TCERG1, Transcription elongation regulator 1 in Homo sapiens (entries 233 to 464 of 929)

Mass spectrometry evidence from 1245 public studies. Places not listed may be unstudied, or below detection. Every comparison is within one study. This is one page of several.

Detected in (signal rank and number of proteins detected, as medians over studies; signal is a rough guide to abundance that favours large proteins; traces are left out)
HBLAK cells; no. 610 of 2400 (1 study)
mesenchymal stem cells; no. 1000 of 6900 (2 studies, 860 to 1200)
iPSC-derived podocytes; no. 730 of 3400 (1 study)
HCT116 cells; no. 910 of 5400 (32 studies, middle half 810 to 1400)
mammary xenograft tumor (Homo sapiens with Mus musculus); no. 1100 of 8100 (1 study)
RKO cells; no. 930 of 5600 (8 studies, middle half 780 to 1200)
H441 cells; no. 1100 of 7600 (3 studies, 480 to 1400)
SUM159PT cells; no. 940 of 5600 (5 studies, 490 to 1500)
EA.hy926 cells; no. 1100 of 7900 (2 studies, 1100 to 1200)
testis; no. 950 of 5700 (1 study)
Mono-Mac-6 cells; no. 980 of 6000 (1 study)
peripheral blood leukemia cells; no. 950 of 5600 (3 studies, 720 to 960)
SET-2 cells; no. 970 of 5900 (1 study)
BLM cells; no. 1100 of 7700 (1 study)
DAOY cells; no. 980 of 5900 (2 studies, 740 to 1200)
low-grade serous ovarian carcinoma cell lines; no. 940 of 5500 (1 study)
pluripotent stem cell-derived neurons; no. 810 of 4100 (1 study)
MDA-MB-231-LM2 cells; no. 950 of 5600 (1 study)
thymus; no. 700 of 3100 (1 study)
endothelial cells; no. 660 of 2700 (2 studies, 490 to 820)
colorectal cancer organoids; no. 1000 of 6200 (3 studies, 970 to 1100)
RT-112 cells; no. 650 of 2600 (2 studies, 600 to 700)
lentoid bodies; no. 1200 of 8700 (1 study)
SW1990 cells; no. 1100 of 7000 (1 study)
tumor pericytes; no. 960 of 5600 (1 study)
A549 cells (Homo sapiens with Influenza B virus); no. 940 of 5300 (1 study)
H1792 cells; no. 700 of 2900 (1 study)
H460 cells; no. 890 of 4800 (2 studies, 500 to 1300)
induced regulatory T cells; no. 770 of 3500 (1 study)
LOUCY cells; no. 790 of 3600 (1 study)
HFFF2 cells; no. 1100 of 6700 (1 study)
valve interstitial cells; no. 1100 of 7600 (1 study)
SNU-423 cells; no. 1100 of 6600 (1 study)
SK-MEL-147 cells; no. 1200 of 8000 (1 study)
astrocytes; no. 830 of 4000 (3 studies, 810 to 1700)
NBL-S cells; no. 820 of 3900 (1 study)
BT-474 cells; no. 1000 of 5800 (4 studies, 250 to 2000)
Flp-In 293 cells; no. 1200 of 7700 (1 study)
pancreatic stellate cells; no. 870 of 4200 (1 study)
Ramos cells; no. 900 of 4500 (5 studies, 500 to 1200)
brain microvascular endothelial cells; no. 930 of 4900 (5 studies, 860 to 1800)
BJ-5ta cells; no. 1100 of 6400 (1 study)
Panc 10.05 cells; no. 990 of 5500 (1 study)
AML cells; no. 1000 of 5800 (4 studies, 900 to 2100)
UPMM3 cells; no. 760 of 3200 (1 study)
LUHMES cells; no. 920 of 4700 (2 studies, 900 to 950)
cancer-associated fibroblasts; no. 1100 of 6700 (2 studies, 1000 to 1200)
CD4+ T cells; no. 970 of 5200 (4 studies, 490 to 1100)
CD3+ T cells; no. 750 of 3100 (1 study)
naive B cells; no. 780 of 3300 (2 studies, 680 to 880)
T-REx-293 cells; no. 1100 of 7100 (2 studies, 980 to 1300)
LM3 cells; no. 990 of 5300 (1 study)
SW480 cells; no. 1100 of 6900 (7 studies, 540 to 1400)
activated CD4+ T cells; no. 800 of 3400 (1 study)
epithelial cells; no. 730 of 2900 (1 study)
EBC-1 cells; no. 970 of 5000 (2 studies, 790 to 1100)
MCF10A cells; no. 920 of 4500 (10 studies, middle half 790 to 1600)
A549 cells; no. 1100 of 6200 (29 studies, middle half 770 to 1400)
HPAC cells; no. 900 of 4300 (2 studies, 460 to 1400)
fibroblasts (Homo sapiens with human cytomegalovirus); no. 1100 of 6600 (1 study)
conventional CD4+ T cells; no. 760 of 3000 (1 study)
ARPE-19 cells; no. 1100 of 6600 (2 studies, 650 to 1600)
ERα-CALUX cells; no. 960 of 4700 (1 study)
P12-ICHIKAWA cells; no. 810 of 3300 (1 study)
Huh7 cells; no. 1200 of 7200 (11 studies, middle half 770 to 1400)
NT2-D1 cells; no. 980 of 4800 (1 study)
HSC-6 cells; no. 800 of 3200 (1 study)
OVSAHO cells; no. 1000 of 5000 (1 study)
MM.1S cells; no. 1100 of 5600 (8 studies, middle half 760 to 1300)
PC-3 cells; no. 1100 of 6400 (9 studies, middle half 860 to 1400)
RH36 cells; no. 930 of 4300 (1 study)
Calu-3 cells; no. 1200 of 7400 (2 studies, 750 to 1700)
DKFZ-BT40 cells; no. 1100 of 5600 (1 study)
IMR-32 cells; no. 800 of 3200 (1 study)
U2OS cells; no. 1000 of 5000 (19 studies, middle half 870 to 1300)
brainstem organoids; no. 790 of 3000 (1 study)
Ewing sarcoma xenograft tumors (Homo sapiens with Mus musculus); no. 1100 of 5600 (1 study)
regulatory T cells; no. 800 of 3100 (1 study)
HUVEC-CS cells; no. 1100 of 5900 (1 study)
SaOS-2 cells; no. 1100 of 5400 (2 studies, 1000 to 1100)
lymphoblastoid cells; no. 860 of 3600 (2 studies, 370 to 1400)
HK-2 cells (Homo sapiens with Severe acute respiratory syndrome coronavirus 2); no. 950 of 4300 (1 study)
LM2 cells; no. 1200 of 7400 (1 study)
iPSC-derived cardioids; no. 990 of 4600 (1 study)
MCF-7 cells; no. 1000 of 4700 (29 studies, middle half 760 to 1200)
THP-1 cells; no. 970 of 4400 (20 studies, middle half 760 to 1200)
Expi293F cells; no. 850 of 3400 (1 study)
CuFi-5 cells; no. 890 of 3700 (1 study)
breast cell lines; no. 720 of 2300 (1 study)
RD cells; no. 1300 of 7700 (2 studies, 910 to 1700)
HepG2 cells; no. 1100 of 5800 (21 studies, middle half 800 to 1700)
HL-60 cells; no. 1000 of 4600 (6 studies, 350 to 1800)
PSN1 cells; no. 1400 of 8900 (1 study)
NT2 cells; no. 1200 of 6100 (2 studies, 620 to 1700)
KG-1a cells; no. 1200 of 6000 (1 study)
KMS-34 cells; no. 1000 of 4700 (1 study)
bone marrow leukemic blasts; no. 700 of 2200 (1 study)
ovarian tumor; no. 1300 of 7300 (3 studies, 1300 to 1900)
trophoblast stem cells; no. 1100 of 5200 (2 studies, 850 to 1300)
KG-1 cells; no. 1200 of 6000 (1 study)
enteroids; no. 1200 of 6300 (1 study)
A431 cells; no. 1400 of 7900 (3 studies, 610 to 1600)
C-28/I2 cells; no. 940 of 3800 (1 study)
CCRF-CEM cells; no. 920 of 3600 (1 study)
SW620 cells; no. 1200 of 6500 (5 studies, 650 to 1600)
spleen; no. 870 of 3200 (1 study)
MEG-01 cells; no. 1300 of 7300 (2 studies, 1100 to 1500)
pancreatic tumor; no. 1400 of 8200 (2 studies, 1000 to 1800)
HT-29 cells; no. 1300 of 7100 (6 studies, 460 to 2000)
PEER cells; no. 900 of 3400 (1 study)
SW48 cells; no. 900 of 3400 (1 study)
OV81.2 cells; no. 1300 of 7200 (1 study)
pancreas; no. 1100 of 5400 (4 studies, 950 to 2000)
BT-20 cells; no. 1200 of 6000 (2 studies, 720 to 1700)
Caco-2 cells; no. 1100 of 4900 (6 studies, 660 to 2200)
MV4-11 cells; no. 1200 of 6300 (6 studies, 540 to 1500)
hTERT RPE-1 cells; no. 1300 of 7100 (3 studies, 790 to 1700)
iPSC-derived astrocytes (Homo sapiens with JC polyomavirus); no. 1400 of 7600 (1 study)
KM12SM cells; no. 1300 of 6700 (1 study)
iPSC-derived cardiomyocyte differentiation culture; no. 1000 of 4400 (1 study)
ES-2 cells; no. 1100 of 4800 (1 study)
HSB-2 cells; no. 920 of 3300 (1 study)
ovarian carcinoma; no. 1100 of 4400 (1 study)
patient-derived tumoroids; no. 1300 of 6600 (1 study)
MRC-5 cells; no. 1100 of 4700 (2 studies, 850 to 1300)
KARPAS-45 cells; no. 920 of 3400 (1 study)
EGI-1 cells; no. 1200 of 5800 (1 study)
HPNE cells; no. 1100 of 4900 (1 study)
BE(2)-C cells; no. 1200 of 5400 (2 studies, 980 to 1400)
CD34+ bone marrow cells; no. 1000 of 4100 (1 study)
UPMM2 cells; no. 880 of 3000 (1 study)
BPH1 cells; no. 650 of 1600 (1 study)
OV231 cells; no. 1400 of 7200 (1 study)
SUP-T1 cells; no. 850 of 2700 (2 studies, 760 to 940)
urothelial tumoroids; no. 1000 of 3800 (1 study)
MDA-MB-231 cells; no. 1100 of 4500 (37 studies, middle half 780 to 1500)
H4 neuroglioma cells; no. 970 of 3500 (1 study)
MOLT-16 cells; no. 960 of 3400 (1 study)
SW1710 cells; no. 840 of 2500 (1 study)
myotubes; no. 980 of 3500 (2 studies, 670 to 1300)
U-87 MG cells; no. 1200 of 5200 (4 studies, 1000 to 1600)
SCC-25 cells; no. 950 of 3300 (1 study)
nasal mucosa; no. 1100 of 4000 (1 study)
NCI-H292 cells; no. 1300 of 6000 (1 study)
SKOV3-IP1 cells; no. 1300 of 6300 (1 study)
glioblastoma cells; no. 1300 of 6400 (5 studies, 690 to 2100)
melanoma; no. 1400 of 7300 (3 studies, 900 to 1700)
ALL-SIL cells; no. 970 of 3300 (1 study)
DKFZ-BT66 cells; no. 1300 of 5700 (1 study)
H1299 cells; no. 1400 of 7300 (3 studies, 910 to 1800)
THP-1 macrophages; no. 1200 of 4800 (8 studies, middle half 910 to 1600)
LNCaP cells; no. 1300 of 6000 (7 studies, 760 to 2300)
U251 cells; no. 1300 of 5400 (3 studies, 1300 to 1600)
K029A cells; no. 1400 of 6600 (1 study)
exocrine pancreas parenchyma; no. 1300 of 5900 (1 study)
dentate gyrus; no. 1200 of 4900 (1 study)
brain endothelial cells; no. 1600 of 8500 (1 study)
OVCAR-3 cells; no. 1500 of 7300 (3 studies, 1200 to 2000)
cortical organoids; no. 1200 of 4900 (4 studies, 990 to 1500)
RMG-1 cells; no. 870 of 2500 (1 study)
embryo; no. 590 of 1200 (1 study)
PEO1 cells; no. 1400 of 6300 (1 study)
NCI-H2030 cells; no. 1300 of 5600 (2 studies, 880 to 1700)
SEM cells; no. 1600 of 8100 (1 study)
oral squamous cell carcinoma; no. 1200 of 4600 (1 study)
intermediate monocytes; no. 1100 of 4100 (1 study)
451Lu cells; no. 1100 of 4000 (1 study)
mobilized peripheral blood CD34+ cells; no. 1600 of 8300 (1 study)
HCC38 cells; no. 540 of 960 (1 study)
kidney organoids; no. 1100 of 3800 (2 studies, 940 to 1200)
pancreatic stroma; no. 1300 of 5300 (1 study)
1411H cells; no. 800 of 2100 (1 study)
osteoblasts; no. 1500 of 7100 (1 study)
fibroblasts; no. 1300 of 5700 (6 studies, 660 to 2400)
colon goblet cells; no. 1400 of 6800 (1 study)
DU145 cells; no. 1400 of 6200 (2 studies, 1100 to 1600)
KURAMOCHI cells; no. 1300 of 5100 (1 study)
pancreatic neuroendocrine neoplasm; no. 1500 of 7000 (1 study)
Calu-3 cells (Homo sapiens with Severe acute respiratory syndrome coronavirus 2); no. 1500 of 7400 (4 studies, 870 to 2400)
leukemic stem/progenitor cells; no. 1600 of 7800 (1 study)
MRC-5 cells (Homo sapiens with Simian adenovirus Y25 with Severe acute respiratory syndrome coronavirus 2); no. 1400 of 5900 (1 study)
dermal microvascular endothelial cells; no. 1400 of 6700 (2 studies, 1300 to 1600)
NIH:OVCAR-3 cells; no. 1200 of 4900 (1 study)
Capan-2 cells; no. 1100 of 3700 (2 studies, 970 to 1200)
LS174T cells; no. 1200 of 4700 (2 studies, 1000 to 1400)
NCI-H660 cells; no. 1700 of 9500 (1 study)
A673 cells; no. 1400 of 5900 (2 studies, 1300 to 1500)
breast tumor; no. 1200 of 4400 (6 studies, 930 to 1800)
QBI-293 cells; no. 1500 of 7000 (1 study)
PC-3 and PC-3M cells; no. 920 of 2600 (1 study)
HMC3 cells; no. 1600 of 8100 (2 studies, 880 to 2300)
MKN cells; no. 850 of 2200 (1 study)
SK-MEL-2 cells; no. 1500 of 6600 (1 study)
AC16 cells; no. 1400 of 6500 (2 studies, 1300 to 1600)
T cells; no. 1100 of 3700 (7 studies, 570 to 1500)
SK-N-SH cells (Homo sapiens with Japanese encephalitis virus); no. 1000 of 3200 (1 study)
umbilical vein endothelial cells; no. 1300 of 5400 (5 studies, 920 to 2600)
2102Ep cells; no. 1000 of 3200 (1 study)
JHOC-5 cells; no. 1500 of 6900 (2 studies, 1400 to 1600)
bone marrow; no. 1100 of 3800 (2 studies, 1100 to 1200)
RD cells (Homo sapiens with Enterovirus A71); no. 930 of 2600 (1 study)
coronary artery endothelial cells; no. 1300 of 4700 (3 studies, 1100 to 1500)
T47D cells; no. 1200 of 4300 (8 studies, middle half 860 to 1500)
midbrain organoids; no. 1200 of 4400 (2 studies, 1000 to 1400)
ChiPS4 cells; no. 1100 of 3900 (1 study)
pheochromocytoma cells; no. 1100 of 3600 (1 study)
LN-229 cells; no. 990 of 2900 (1 study)
lung endothelial cells; no. 1700 of 8500 (1 study)
MOLM-13 cells; no. 1300 of 4800 (4 studies, 550 to 2400)
endothelial colony forming cells; no. 1700 of 8300 (1 study)
A549 cells (Homo sapiens with Severe acute respiratory syndrome coronavirus 2); no. 1200 of 4100 (4 studies, 920 to 1400)
LPS141 cells; no. 1500 of 6600 (1 study)
H1975 cells; no. 1000 of 3000 (1 study)
HPAF-II cells; no. 1200 of 3800 (2 studies, 920 to 1400)
OE33 cells; no. 1300 of 4600 (2 studies, 1100 to 1400)
BT40 cells; no. 1300 of 4600 (1 study)
HCT-15 cells; no. 1400 of 5900 (2 studies, 1300 to 1600)
AGS cells; no. 1400 of 5300 (3 studies, 1000 to 1400)
kidney endothelial cells; no. 1700 of 8500 (1 study)
SK-MEL-28 cells; no. 1600 of 7000 (2 studies, 1200 to 2000)
OVCAR-8 cells; no. 1200 of 4100 (2 studies)
22Rv1 cells; no. 1400 of 5100 (9 studies, middle half 800 to 1600)
aortic endothelial cells; no. 1500 of 6100 (2 studies, 1400 to 1600)
prostate cancer organoids; no. 1600 of 7100 (1 study)
diffuse intrinsic pontine glioma cells; no. 980 of 2600 (1 study)
muscle-tendon tissue; no. 1100 of 3000 (1 study)
retinal pigment epithelium; no. 1600 of 7100 (1 study)
metastatic pancreatic ductal adenocarcinoma tumor; no. 1600 of 7000 (1 study)
iPSC-derived microglia; no. 1600 of 6700 (2 studies, 1300 to 1900)
HCA2 fibroblasts; no. 870 of 2000 (1 study)
pancreatic islets; no. 1300 of 4700 (3 studies, 1300 to 1600)
MDA-MB-436 cells; no. 800 of 1600 (1 study)